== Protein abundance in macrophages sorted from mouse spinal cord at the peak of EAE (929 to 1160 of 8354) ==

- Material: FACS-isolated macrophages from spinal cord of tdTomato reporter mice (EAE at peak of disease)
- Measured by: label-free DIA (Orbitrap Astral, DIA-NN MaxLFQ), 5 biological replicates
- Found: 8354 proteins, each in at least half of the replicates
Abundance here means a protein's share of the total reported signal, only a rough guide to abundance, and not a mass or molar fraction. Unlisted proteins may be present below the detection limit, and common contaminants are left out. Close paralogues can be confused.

929. Casp3 – Caspase-3 [P70677]  0.015%
930. Asl – Argininosuccinate lyase [Q91YI0]  0.015%
931. Smarca5 – SWI/SNF-related matrix-associated actin-dependent regulator of chromatin subfamily A member 5 [Q91ZW3]  0.015%
932. Arrb2 – Beta-arrestin-2 [Q91YI4]  0.015%
933. Ndufs3 – NADH dehydrogenase [ubiquinone] iron-sulfur protein 3, mitochondrial [Q9DCT2]  0.015%
934. Psmc4 – 26S proteasome regulatory subunit 6B [P54775]  0.015%
935. Cnot1 – CCR4-NOT transcription complex subunit 1 [Q6ZQ08]  0.015%
936. Stx12 – Syntaxin-12 [Q9ER00]  0.015%
937. Mtdh – Protein LYRIC [Q80WJ7]  0.015%
938. Nup98 – Nuclear pore complex protein Nup98-Nup96 [Q6PFD9]  0.015%
939. Nop58 – Nucleolar protein 58 [Q6DFW4]  0.015%
940. Slc2a1 – Solute carrier family 2, facilitated glucose transporter member 1 [P17809]  0.015%
941. Serbp1 – SERPINE1 mRNA-binding protein 1 [Q9CY58]  0.015%
942. Syngr2 – Synaptogyrin-2 [O55101]  0.015%
943. Sec11a – Signal peptidase complex catalytic subunit SEC11A [Q9R0P6]  0.015%
944. Fdps – Farnesyl pyrophosphate synthase [Q920E5]  0.015%
945. Sec62 – Translocation protein SEC62 [Q8BU14]  0.015%
946. Khdrbs1 – KH domain-containing, RNA-binding, signal transduction-associated protein 1 [Q60749]  0.015%
947. Sugt1 – Protein SGT1 homolog [Q9CX34]  0.015%
948. Suclg1 – Succinate--CoA ligase [ADP/GDP-forming] subunit alpha, mitochondrial [Q9WUM5]  0.015%
949. Luc7l2 – Putative RNA-binding protein Luc7-like 2 [Q7TNC4]  0.015%
950. Hdlbp – Vigilin [Q8VDJ3]  0.015%
951. Rab35 – Ras-related protein Rab-35 [Q6PHN9]  0.014%
952. Fus – RNA-binding protein FUS [P56959]  0.014%
953. Dhx58 – ATP-dependent RNA helicase DHX58 [Q99J87]  0.014%
954. Mapkapk2 – MAP kinase-activated protein kinase 2 [P49138]  0.014%
955. Actl6a – Actin-like protein 6A [Q9Z2N8]  0.014%
956. Hsd17b10 – 3-hydroxyacyl-CoA dehydrogenase type-2 [O08756]  0.014%
957. Rpl39 – Large ribosomal subunit protein eL39 [P62892]  0.014%
958. Dglucy – D-glutamate cyclase, mitochondrial [Q8BH86]  0.014%
959. Ralb – Ras-related protein Ral-B [Q9JIW9]  0.014%
960. Cdc37 – Hsp90 co-chaperone Cdc37 [Q61081]  0.014%
961. Hvcn1 – Voltage-gated hydrogen channel 1 [Q3U2S8]  0.014%
962. Myo1c – Unconventional myosin-Ic [Q9WTI7]  0.014%
963. Rps6ka1 – Ribosomal protein S6 kinase alpha-1 [P18653]  0.014%
964. Vps28 – Vacuolar protein sorting-associated protein 28 homolog [Q9D1C8]  0.014%
965. Ada – Adenosine deaminase [P03958]  0.014%
966. Gnpda1 – Glucosamine-6-phosphate deaminase 1 [O88958]  0.014%
967. Fau – Ubiquitin-like FUBI-ribosomal protein eS30 fusion protein [P62862]  0.014%
968. Psmd7 – 26S proteasome non-ATPase regulatory subunit 7 [P26516]  0.014%
969. Psat1 – Phosphoserine aminotransferase [Q99K85]  0.014%
970. Rbm39 – RNA-binding protein 39 [Q8VH51]  0.014%
971. Cstb – Cystatin-B [Q62426]  0.014%
972. Smpdl3b – Acid sphingomyelinase-like phosphodiesterase 3b [P58242]  0.014%
973. Lasp1 – LIM and SH3 domain protein 1 [Q61792]  0.014%
974. Mogs – Mannosyl-oligosaccharide glucosidase [Q80UM7]  0.014%
975. Sfxn3 – Sideroflexin-3 [Q91V61]  0.014%
976. Magt1 – Dolichyl-diphosphooligosaccharide--protein glycosyltransferase subunit MAGT1 [Q9CQY5]  0.014%
977. Clint1 – Clathrin interactor 1 [Q99KN9]  0.014%
978. Itgax – Integrin alpha-X [Q9QXH4]  0.014%
979. Kif5b – Kinesin-1 heavy chain [Q61768]  0.014%
980. Rab27a – Ras-related protein Rab-27A [Q9ERI2]  0.014%
981. Nmi – N-myc-interactor [O35309]  0.014%
982. Ythdf3 – YTH domain-containing family protein 3 [Q8BYK6]  0.014%
983. Atl3 – Atlastin-3 [Q91YH5]  0.014%
984. Chd4 – Chromodomain-helicase-DNA-binding protein 4 [Q6PDQ2]  0.014%
985. Dnajc10 – DnaJ homolog subfamily C member 10 [Q9DC23]  0.014%
986. Uevld – Ubiquitin-conjugating enzyme E2 variant 3 [Q3U1V6]  0.014%
987. Tnpo1 – Transportin-1 [Q8BFY9]  0.014%
988. Napa – Alpha-soluble NSF attachment protein [Q9DB05]  0.014%
989. Trap1 – Heat shock protein 75 kDa, mitochondrial [Q9CQN1]  0.014%
990. Mthfd1l – Monofunctional C1-tetrahydrofolate synthase, mitochondrial [Q3V3R1]  0.014%
991. Erlin2 – Erlin-2 [Q8BFZ9]  0.014%
992. Arglu1 – Arginine and glutamate-rich protein 1 [Q3UL36]  0.014%
993. H2-DMb1 – Class II histocompatibility antigen, M beta 1 chain [P35737]  0.014%
994. Sacm1l – Phosphatidylinositol-3-phosphatase SAC1 [Q9EP69]  0.014%
995. Oat – Ornithine aminotransferase, mitochondrial [P29758]  0.014%
996. Ptgr1 – Prostaglandin reductase 1 [Q91YR9]  0.014%
997. Cops2 – COP9 signalosome complex subunit 2 [P61202]  0.014%
998. Larp7 – La-related protein 7 [Q05CL8]  0.014%
999. Stk4 – Serine/threonine-protein kinase 4 [Q9JI11]  0.014%
1000. Snrnp40 – U5 small nuclear ribonucleoprotein 40 kDa protein [Q6PE01]  0.014%
1001. Cd48 – CD48 antigen [P18181]  0.014%
1002. Magoh – Protein mago nashi homolog [P61327]  0.014%
1003. Clta – Clathrin light chain A [O08585]  0.013%
1004. Rbm14 – RNA-binding protein 14 [Q8C2Q3]  0.013%
1005. Aldh3b1 – Aldehyde dehydrogenase family 3 member B1 [Q80VQ0]  0.013%
1006. Evl – Ena/VASP-like protein [P70429]  0.013%
1007. Get3 – ATPase GET3 [O54984]  0.013%
1008. Ruvbl2 – RuvB-like 2 [Q9WTM5]  0.013%
1009. Ap1g1 – AP-1 complex subunit gamma-1 [P22892]  0.013%
1010. Grhpr – Glyoxylate reductase/hydroxypyruvate reductase [Q91Z53]  0.013%
1011. Cmtm7 – CKLF-like MARVEL transmembrane domain-containing protein 7 [Q9ESD6]  0.013%
1012. Ostc – Oligosaccharyltransferase complex subunit OSTC [Q78XF5]  0.013%
1013. Sumo1 – Small ubiquitin-related modifier 1 [P63166]  0.013%
1014. Kpna4 – Importin subunit alpha-3 [O35343]  0.013%
1015. Ddb1 – DNA damage-binding protein 1 [Q3U1J4]  0.013%
1016. Psmd8 – 26S proteasome non-ATPase regulatory subunit 8 [Q9CX56]  0.013%
1017. Gmfg – Glia maturation factor gamma [Q9ERL7]  0.013%
1018. Ptpn11 – Tyrosine-protein phosphatase non-receptor type 11 [P35235]  0.013%
1019. Ttc38 – Tetratricopeptide repeat protein 38 [A3KMP2]  0.013%
1020. Mthfd1 – C-1-tetrahydrofolate synthase, cytoplasmic [Q922D8]  0.013%
1021. Ndufb11 – NADH dehydrogenase [ubiquinone] 1 beta subcomplex subunit 11, mitochondrial [O09111]  0.013%
1022. Fes – Tyrosine-protein kinase Fes/Fps [P16879]  0.013%
1023. Erh – Enhancer of rudimentary homolog [P84089]  0.013%
1024. Dynll1 – Dynein light chain 1, cytoplasmic [P63168]  0.013%
1025. Rtf1 – RNA polymerase-associated protein RTF1 homolog [A2AQ19]  0.013%
1026. Ugp2 – UTP--glucose-1-phosphate uridylyltransferase [Q91ZJ5]  0.013%
1027. Upp1 – Uridine phosphorylase 1 [P52624]  0.013%
1028. Eif4g1 – Eukaryotic translation initiation factor 4 gamma 1 [Q6NZJ6]  0.013%
1029. Marcksl1 – MARCKS-related protein [P28667]  0.013%
1030. Snu13 – NHP2-like protein 1 [Q9D0T1]  0.013%
1031. Abcf1 – ATP-binding cassette sub-family F member 1 [Q6P542]  0.013%
1032. Capns1 – Calpain small subunit 1 [O88456]  0.013%
1033. Atp5me – ATP synthase F(0) complex subunit e, mitochondrial [Q06185]  0.013%
1034. Rbm25 – RNA-binding protein 25 [B2RY56]  0.013%
1035. Ppt1 – Palmitoyl-protein thioesterase 1 [O88531]  0.013%
1036. Lman1 – Protein ERGIC-53 [Q9D0F3]  0.013%
1037. Bcat2 – Branched-chain-amino-acid aminotransferase, mitochondrial [O35855]  0.013%
1038. Mta2 – Metastasis-associated protein MTA2 [Q9R190]  0.013%
1039. Casp8 – Caspase-8 [O89110]  0.013%
1040. Nop2 – 28S rRNA (cytosine-C(5))-methyltransferase [Q922K7]  0.013%
1041. Spcs1 – Signal peptidase complex subunit 1 [Q9D958]  0.013%
1042. Rigi – Antiviral innate immune response receptor RIG-I [Q6Q899]  0.013%
1043. Rpl36 – Large ribosomal subunit protein eL36 [P47964]  0.013%
1044. Txndc5 – Thioredoxin domain-containing protein 5 [Q91W90]  0.013%
1045. St13 – Hsc70-interacting protein [Q99L47]  0.013%
1046. Dctn2 – Dynactin subunit 2 [Q99KJ8]  0.013%
1047. Rtcb – RNA-splicing ligase RtcB homolog [Q99LF4]  0.013%
1048. S100a11 – Protein S100-A11 [P50543]  0.013%
1049. Rap1gds1 – Rap1 GTPase-GDP dissociation stimulator 1 [E9Q912]  0.013%
1050. Slmap – Sarcolemmal membrane-associated protein [Q3URD3]  0.013%
1051. Hcfc1 – Host cell factor 1 [Q61191]  0.013%
1052. Atg4b – Cysteine protease ATG4B [Q8BGE6]  0.013%
1053. Cisd2 – CDGSH iron-sulfur domain-containing protein 2 [Q9CQB5]  0.013%
1054. Sec23b – Protein transport protein Sec23B [Q9D662]  0.013%
1055. Pgm2 – Phosphopentomutase [Q7TSV4]  0.013%
1056. Icam1 – Intercellular adhesion molecule 1 [P13597]  0.013%
1057. Npepps – Puromycin-sensitive aminopeptidase [Q11011]  0.013%
1058. Derl1 – Derlin-1 [Q99J56]  0.013%
1059. Eloc – Elongin-C [P83940]  0.013%
1060. Pip4k2a – Phosphatidylinositol 5-phosphate 4-kinase type-2 alpha [O70172]  0.013%
1061. Clip1 – CAP-Gly domain-containing linker protein 1 [Q922J3]  0.013%
1062. Gltp – Glycolipid transfer protein [Q9JL62]  0.013%
1063. Slfn5 – Schlafen family member 5 [Q8CBA2]  0.013%
1064. Septin8 – Septin-8 [Q8CHH9]  0.013%
1065. Nos2 – Nitric oxide synthase, inducible [P29477]  0.013%
1066. Ddx21 – Nucleolar RNA helicase 2 [Q9JIK5]  0.013%
1067. Rpl37a – Large ribosomal subunit protein eL43 [P61514]  0.013%
1068. Aifm1 – Apoptosis-inducing factor 1, mitochondrial [Q9Z0X1]  0.012%
1069. Aars1 – Alanine--tRNA ligase, cytoplasmic [Q8BGQ7]  0.012%
1070. Usp7 – Ubiquitin carboxyl-terminal hydrolase 7 [Q6A4J8]  0.012%
1071. Ndufs1 – NADH-ubiquinone oxidoreductase 75 kDa subunit, mitochondrial [Q91VD9]  0.012%
1072. Smarca4 – SWI/SNF-related matrix-associated actin-dependent regulator of chromatin subfamily A member 4 [Q3TKT4]  0.012%
1073. Dlat – Dihydrolipoyllysine-residue acetyltransferase component of pyruvate dehydrogenase complex, mitochondrial [Q8BMF4]  0.012%
1074. Smc1a – Structural maintenance of chromosomes protein 1A [Q9CU62]  0.012%
1075. Ivd – Isovaleryl-CoA dehydrogenase, mitochondrial [Q9JHI5]  0.012%
1076. Ptbp3 – Polypyrimidine tract-binding protein 3 [Q8BHD7]  0.012%
1077. Chmp4b – Charged multivesicular body protein 4b [Q9D8B3]  0.012%
1078. Ruvbl1 – RuvB-like 1 [P60122]  0.012%
1079. Lamtor1 – Ragulator complex protein LAMTOR1 [Q9CQ22]  0.012%
1080. Eif1ax – Eukaryotic translation initiation factor 1A, X-chromosomal [Q8BMJ3]  0.012%
1081. Aldoc – Fructose-bisphosphate aldolase C [P05063]  0.012%
1082. Mcmbp – Mini-chromosome maintenance complex-binding protein [Q8R3C0]  0.012%
1083. Upf1 – Regulator of nonsense transcripts 1 [Q9EPU0]  0.012%
1084. Plin3 – Perilipin-3 [Q9DBG5]  0.012%
1085. Acat1 – Acetyl-CoA acetyltransferase, mitochondrial [Q8QZT1]  0.012%
1086. Twf1 – Twinfilin-1 [Q91YR1]  0.012%
1087. Gsr – Glutathione reductase, mitochondrial [P47791]  0.012%
1088. Txnrd1 – Thioredoxin reductase 1, cytoplasmic [Q9JMH6]  0.012%
1089. Psmc3 – 26S proteasome regulatory subunit 6A [O88685]  0.012%
1090. Aldh16a1 – Aldehyde dehydrogenase family 16 member A1 [Q571I9]  0.012%
1091. Acot9 – Acyl-coenzyme A thioesterase 9, mitochondrial [Q9R0X4]  0.012%
1092. Sae1 – SUMO-activating enzyme subunit 1 [Q9R1T2]  0.012%
1093. Cul1 – Cullin-1 [Q9WTX6]  0.012%
1094. Prkaca – cAMP-dependent protein kinase catalytic subunit alpha [P05132]  0.012%
1095. Unc93b1 – Protein unc-93 homolog B1 [Q8VCW4]  0.012%
1096. Atp1b2 – Sodium/potassium-transporting ATPase subunit beta-2 [P14231]  0.012%
1097. Ifi30 – Gamma-interferon-inducible lysosomal thiol reductase [Q9ESY9]  0.012%
1098. Parvg – Gamma-parvin [Q9ERD8]  0.012%
1099. Gnai3 – Guanine nucleotide-binding protein G(i) subunit alpha-3 [Q9DC51]  0.012%
1100. Adsl – Adenylosuccinate lyase [P54822]  0.012%
1101. Slc25a1 – Tricarboxylate transport protein, mitochondrial [Q8JZU2]  0.012%
1102. Trappc3 – Trafficking protein particle complex subunit 3 [O55013]  0.012%
1103. Fkbp8 – Peptidyl-prolyl cis-trans isomerase FKBP8 [O35465]  0.012%
1104. Csnk2a1 – Casein kinase II subunit alpha [Q60737]  0.012%
1105. Nceh1 – Neutral cholesterol ester hydrolase 1 [Q8BLF1]  0.012%
1106. Acaa1a – 3-ketoacyl-CoA thiolase A, peroxisomal [Q921H8]  0.012%
1107. Gars1 – Glycine--tRNA ligase [Q9CZD3]  0.012%
1108. Abhd12 – Lysophosphatidylserine lipase ABHD12 [Q99LR1]  0.012%
1109. Tbc1d15 – TBC1 domain family member 15 [Q9CXF4]  0.012%
1110. Sarnp – SAP domain-containing ribonucleoprotein [Q9D1J3]  0.012%
1111. Matr3 – Matrin-3 [Q8K310]  0.012%
1112. Bcl2l13 – Bcl-2-like protein 13 [P59017]  0.012%
1113. Mtch2 – Mitochondrial carrier homolog 2 [Q791V5]  0.012%
1114. Tars2 – Threonine--tRNA ligase, mitochondrial [Q3UQ84]  0.012%
1115. Extl2 – Exostosin-like 2 [Q9ES89]  0.012%
1116. Napsa – Napsin-A [O09043]  0.012%
1117. Camk2d – Calcium/calmodulin-dependent protein kinase type II subunit delta [Q6PHZ2]  0.012%
1118. Trex1 – Three-prime repair exonuclease 1 [Q91XB0]  0.012%
1119. Mpeg1 – Macrophage-expressed gene 1 protein [A1L314]  0.012%
1120. Rbpj – Recombining binding protein suppressor of hairless [P31266]  0.012%
1121. Glipr2 – Golgi-associated plant pathogenesis-related protein 1 [Q9CYL5]  0.012%
1122. Rps12 – Small ribosomal subunit protein eS12 [P63323]  0.012%
1123. Srprb – Signal recognition particle receptor subunit beta [P47758]  0.012%
1124. Cpt1a – Carnitine O-palmitoyltransferase 1, liver isoform [P97742]  0.012%
1125. Ilf2 – Interleukin enhancer-binding factor 2 [Q9CXY6]  0.012%
1126. Tf – Serotransferrin [Q921I1]  0.012%
1127. Sbds – Ribosome maturation protein SBDS [P70122]  0.012%
1128. Gnas – Guanine nucleotide-binding protein G(s) subunit alpha isoforms XLas [Q6R0H7]  0.012%
1129. Myof – Myoferlin [Q69ZN7]  0.012%
1130. Nt5c – 5'(3')-deoxyribonucleotidase, cytosolic type [Q9JM14]  0.011%
1131. Asah1 – Acid ceramidase [Q9WV54]  0.011%
1132. Manf – Mesencephalic astrocyte-derived neurotrophic factor [Q9CXI5]  0.011%
1133. Trpv2 – Transient receptor potential cation channel subfamily V member 2 [Q9WTR1]  0.011%
1134. Snx3 – Sorting nexin-3 [O70492]  0.011%
1135. Arfgef2 – Brefeldin A-inhibited guanine nucleotide-exchange protein 2 [A2A5R2]  0.011%
1136. Tcof1 – Treacle protein [O08784]  0.011%
1137. Cd180 – CD180 antigen [Q62192]  0.011%
1138. Ap3b1 – AP-3 complex subunit beta-1 [Q9Z1T1]  0.011%
1139. Srm – Spermidine synthase [Q64674]  0.011%
1140. Ehbp1l1 – EH domain-binding protein 1-like protein 1 [Q99MS7]  0.011%
1141. Skap2 – Src kinase-associated phosphoprotein 2 [Q3UND0]  0.011%
1142. Creg1 – Protein CREG1 [O88668]  0.011%
1143. Ppard – Peroxisome proliferator-activated receptor delta [P35396]  0.011%
1144. Kynu – Kynureninase [Q9CXF0]  0.011%
1145. Dync1li1 – Cytoplasmic dynein 1 light intermediate chain 1 [Q8R1Q8]  0.011%
1146. Gmppb – Mannose-1-phosphate guanylyltransferase catalytic subunit beta [Q8BTZ7]  0.011%
1147. Hadh – Hydroxyacyl-coenzyme A dehydrogenase, mitochondrial [Q61425]  0.011%
1148. Nedd8 – Ubiquitin-like protein NEDD8 [P29595]  0.011%
1149. Kras – GTPase KRas [P32883]  0.011%
1150. Por – NADPH--cytochrome P450 reductase [P37040]  0.011%
1151. Eef1akmt1 – EEF1A lysine methyltransferase 1 [Q9CY45]  0.011%
1152. Soat1 – Sterol O-acyltransferase 1 [Q61263]  0.011%
1153. Dlst – Dihydrolipoyllysine-residue succinyltransferase component of 2-oxoglutarate dehydrogenase complex, mitochondrial [Q9D2G2]  0.011%
1154. Ap2a1 – AP-2 complex subunit alpha-1 [P17426]  0.011%
1155. Pcyox1 – Prenylcysteine oxidase 1 [Q9CQF9]  0.011%
1156. Macf1 – Microtubule-actin cross-linking factor 1, isoforms 1/2/3/4 [Q9QXZ0]  0.011%
1157. Fth1 – Ferritin heavy chain [P09528]  0.011%
1158. Brcc3 – Lys-63-specific deubiquitinase BRCC36 [P46737]  0.011%
1159. Pebp1 – Phosphatidylethanolamine-binding protein 1 [P70296]  0.011%
1160. Eif3f – Eukaryotic translation initiation factor 3 subunit F [Q9DCH4]  0.011%